Proteome of E. coli rnpA49 with a five-fold rnpA49 gene amplification versus the rnpA49 parent at 30 °C [1-160 of 481]

RNase P matures tRNA 5' ends, and the rnpA49 (R46H) mutation in its protein subunit makes E. coli temperature-sensitive. One class of spontaneous suppressors carries about five tandem copies of the chromosomal region containing rnpA49, raising the amount of the mutant protein. This strain was compared with its rnpA49 parent at the permissive temperature of 30 °C.

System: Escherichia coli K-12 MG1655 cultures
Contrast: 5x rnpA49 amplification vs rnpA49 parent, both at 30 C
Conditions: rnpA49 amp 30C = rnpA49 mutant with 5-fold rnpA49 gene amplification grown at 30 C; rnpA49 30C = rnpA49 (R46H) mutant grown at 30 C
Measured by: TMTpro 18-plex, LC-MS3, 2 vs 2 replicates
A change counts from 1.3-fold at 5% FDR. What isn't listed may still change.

Of 1819 proteins compared, 282 were higher and 199 lower in “rnpA49 amp 30C” than in “rnpA49 30C”.

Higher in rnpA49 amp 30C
Gene name	Fold	Consistent replicates	q
pyrB	6.3-fold	2/2	0.003
ilvC	5.7-fold	2/2	7e-06
prpB	5.5-fold	2/2	3e-05
yidA	5.5-fold	2/2	3e-05
yidZ	5.3-fold	2/2	0.0002
yieE	5.1-fold	2/2	5e-05
yieH	4.9-fold	2/2	3e-05
rnpA	4.6-fold	2/2	0.0001
ilvN	4.5-fold	2/2	1e-05
malQ	4.5-fold	2/2	0.0006
ilvB	4.4-fold	2/2	1e-05
prpC	4.4-fold	2/2	5e-05
dgoD	4.3-fold	2/2	0.0001
cadA	4.1-fold	2/2	0.0004
chrR	4-fold	2/2	5e-05
prpD	4-fold	2/2	7e-06
dgoR	3.7-fold	2/2	0.0002
allB	3.5-fold	2/2	0.0004
fliC	3.3-fold	2/2	0.006
dosC	3.3-fold	2/2	4e-05
hyi	3.2-fold	2/2	8e-05
tnaA	3.1-fold	2/2	3e-05
carA	3.1-fold	2/2	0.0003
dnaN	2.9-fold	2/2	3e-05
carB	2.7-fold	2/2	0.0004
gcl	2.7-fold	2/2	0.0001
asnA	2.6-fold	2/2	0.0004
dnaA	2.6-fold	2/2	0.0001
lamB	2.5-fold	2/2	0.0006
rbsA	2.5-fold	2/2	0.0001
rbsD	2.5-fold	2/2	7e-05
glsA1	2.5-fold	2/2	9e-05
cbl	2.4-fold	2/2	0.0002
ybiU	2.3-fold	2/2	6e-05
cysH	2.2-fold	2/2	3e-05
cysN	2.2-fold	2/2	0.0002
bcsE	2.1-fold	2/2	0.0006
adhP	2.1-fold	2/2	8e-05
fadB	2.1-fold	2/2	6e-05
xylA	2.1-fold	2/2	0.0003
thrP	2.1-fold	2/2	0.0002
mcrC	2-fold	2/2	0.0006
bluF	2-fold	2/2	0.005
cadC	2-fold	2/2	0.001
astE	2-fold	2/2	0.0005
glcD	2-fold	2/2	0.0002
evgS	2-fold	2/2	0.0002
astB	2-fold	2/2	4e-05
yfdI	2-fold	2/2	0.01
alaC	1.9-fold	2/2	0.0001
fdoH	1.9-fold	2/2	0.0003
malP	1.9-fold	2/2	0.0003
nlpA	1.9-fold	2/2	0.0006
rffG	1.8-fold	2/2	0.0002
cysJ	1.8-fold	2/2	0.0001
cysI	1.8-fold	2/2	0.0002
malZ	1.8-fold	2/2	0.0005
waaC	1.8-fold	2/2	0.0003
fdoI	1.7-fold	2/2	0.006
astD	1.7-fold	2/2	0.0003
yciE	1.7-fold	2/2	0.0006
pdeB	1.7-fold	2/2	0.001
wecD	1.7-fold	2/2	0.0009
rbsK	1.7-fold	2/2	0.001
mcrB	1.7-fold	2/2	0.0006
ycfS	1.7-fold	2/2	0.0007
uraA	1.7-fold	2/2	0.004
slp	1.7-fold	2/2	0.0002
yjbB	1.7-fold	2/2	0.001
spy	1.7-fold	2/2	0.0002
ghxP	1.7-fold	2/2	0.004
nnr	1.7-fold	2/2	0.001
dhaM	1.7-fold	2/2	0.002
fadE	1.7-fold	2/2	0.0002
bsmA	1.7-fold	2/2	0.005
fimC	1.7-fold	2/2	0.001
fdoG	1.7-fold	2/2	0.0003
actP	1.6-fold	2/2	0.0005
malS	1.6-fold	2/2	0.0003
xylF	1.6-fold	2/2	0.0008

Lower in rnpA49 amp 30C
Symbol	Fold	Consistent replicates	q
hisC	3.5-fold	2/2	7e-06
hisD	3.3-fold	2/2	7e-06
hisI	3.3-fold	2/2	1e-05
hisF	3.2-fold	2/2	9e-06
hisG	3.2-fold	2/2	8e-06
hisB	3.1-fold	2/2	7e-06
bhsA	2.9-fold	2/2	0.0003
hisA	2.9-fold	2/2	1e-05
hisH	2.7-fold	2/2	0.0001
puuE	2.7-fold	2/2	0.0003
bioD2	2.7-fold	2/2	0.001
hyaB	2.5-fold	2/2	0.001
ansB	2.5-fold	2/2	0.0003
gatC	2.4-fold	2/2	0.0002
mdtK	2.4-fold	2/2	0.0006
glaH	2.4-fold	2/2	0.0009
ompF	2.3-fold	2/2	0.009
srlD	2.2-fold	2/2	0.0002
aaeA	2.2-fold	2/2	0.0003
yfeK	2.2-fold	2/2	0.0005
gnsA	2.1-fold	2/2	0.01
yqjH	2.1-fold	2/2	0.0008
sad	2-fold	2/2	0.0003
ynjE	1.9-fold	2/2	0.0004
yehR	1.9-fold	2/2	0.002
ydeN	1.9-fold	2/2	0.0003
efeB	1.9-fold	2/2	0.0006
nei	1.9-fold	2/2	0.0003
uxaA	1.9-fold	2/2	0.0002
uxaC	1.9-fold	2/2	0.0003
hyaE	1.8-fold	2/2	0.0009
yobA	1.8-fold	2/2	0.002
ydjY	1.8-fold	2/2	0.0009
fabA	1.8-fold	2/2	0.0002
aceA	1.8-fold	2/2	5e-05
yegU	1.8-fold	2/2	0.0004
caiA	1.8-fold	2/2	0.001
ygdI	1.8-fold	2/2	0.001
ulaB	1.8-fold	2/2	0.006
lsrA	1.8-fold	2/2	0.0006
efeO	1.7-fold	2/2	0.0002
frlB	1.7-fold	2/2	0.001
nikA	1.7-fold	2/2	0.0003
narG	1.7-fold	2/2	0.0008
lpoB	1.7-fold	2/2	0.0006
yciT	1.7-fold	2/2	0.003
hybA	1.7-fold	2/2	0.008
puuC	1.7-fold	2/2	0.0005
ubiT	1.7-fold	2/2	0.006
yghG	1.7-fold	2/2	0.006
narP	1.6-fold	2/2	0.001
treB	1.6-fold	2/2	0.001
tcyP	1.6-fold	2/2	0.0009
putA	1.6-fold	2/2	0.0002
garK	1.6-fold	2/2	0.002
zapB	1.6-fold	2/2	0.03
yedI	1.6-fold	2/2	0.0002
btsT	1.6-fold	2/2	0.01
ybdL	1.6-fold	2/2	0.001
gfcE	1.6-fold	2/2	0.004
iclR	1.6-fold	2/2	0.004
napA	1.6-fold	2/2	0.0004
cirA	1.6-fold	2/2	0.003
yecJ	1.6-fold	2/2	0.01
narK	1.6-fold	2/2	0.01
lhgD	1.6-fold	2/2	0.005
aceB	1.6-fold	2/2	0.0002
sodC	1.6-fold	2/2	0.0003
yeaD	1.6-fold	2/2	0.001
lsrF	1.5-fold	2/2	0.0005
uidR	1.5-fold	2/2	0.0006
fldA	1.5-fold	2/2	0.002
fabB	1.5-fold	2/2	0.0002
dksA	1.5-fold	2/2	0.0003
ybhC	1.5-fold	2/2	0.003
garR	1.5-fold	2/2	0.0005
pspE	1.5-fold	2/2	0.004
dmsA	1.5-fold	2/2	0.02
pstA	1.5-fold	2/2	0.006
rnr	1.5-fold	2/2	0.0005

RnpA rises together with several proteins encoded close to rnpA on the chromosome, including DnaA, DnaN, YidA, YidZ, YieE, YieH and the isoleucine–valine enzymes IlvB, IlvN and IlvC, as expected if a segment around rnpA was co-amplified. The histidine biosynthesis enzymes HisG, HisD, HisC, HisB, HisA, HisF, HisH and HisI are all about three-fold lower. Changes in proteins from the amplified region probably reflect gene dosage rather than regulation.